## hemN Oxygen-independent coproporphyrinogen III oxidase in Escherichia coli

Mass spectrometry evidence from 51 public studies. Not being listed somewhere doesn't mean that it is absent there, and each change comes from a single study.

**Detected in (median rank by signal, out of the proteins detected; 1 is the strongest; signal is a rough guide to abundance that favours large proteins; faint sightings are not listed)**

  cultured cells (Escherichia coli with Escherichia virus T7) [#820 of 2700 (1 study)]
  cultured cells (Escherichia coli with Piromyces finnis) [#660 of 1600 (1 study)]
  cultured cells [#960 of 1900 (47 studies, middle half 750 to 1100)]
  cultured cells (Escherichia coli with Escherichia phage hildybeyeler) [#1400 of 2400 (1 study)]
  biofilm [#1600 of 2400 (1 study)]

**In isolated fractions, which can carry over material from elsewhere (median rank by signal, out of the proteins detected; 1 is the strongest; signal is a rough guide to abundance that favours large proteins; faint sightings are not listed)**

  cultured cells, membrane vesicles [#440 of 1500 (1 study)]
  cultured cells, membrane vesicles, gradient fraction 8 [#560 of 2000 (1 study)]

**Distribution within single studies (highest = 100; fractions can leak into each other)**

  fractions of cultured cells: membrane vesicles, gradient fraction 8 100, membrane vesicles 93, membrane vesicles, gradient fraction 7 77, membrane vesicles, gradient fraction 10 72, down to membrane vesicles, gradient fraction 3 35

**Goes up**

  OOPS interphase (protein-RNA adducts) from UV-cross-linked Escherichia coli K-12 DH5α cells grown in M9LB medium; exponential phase vs lag phase: 1.5-fold (n=3)
  Escherichia coli K-12 MG1655 cultures; 5x rnpA49 amplification vs rnpA49 parent, both at 30 C: 1.3-fold (n=2)
  Escherichia coli K-12 MG1655 cultures; 5x rnpA49 amplification vs rnpA49 parent, both at 40 C: 1.7-fold (n=2)
  Escherichia coli BW25113 cells grown anaerobically in LB with nitrate; tusA deletion vs wild type: 1.7-fold (n=3)

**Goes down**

  uropathogenic Escherichia coli CFT073 cells grown in MOPS glucose minimal medium; fur deletion vs wild type, anaerobic growth: 1.9-fold (n=3)
  Escherichia coli K-12 MG1655 cells grown in MOPS glucose minimal medium; fur deletion vs wild type, anaerobic growth: 2.5-fold (n=3)
  Escherichia coli K-12 MG1655 cells grown in MOPS glucose minimal medium; fur deletion vs wild type, aerobic growth: 2.4-fold (n=3)
  Escherichia coli BW25113 cells grown anaerobically in LB with nitrate; 2,2'-dipyridyl (iron chelation) vs no chelator, in tusA deletion: 1.7-fold (n=3)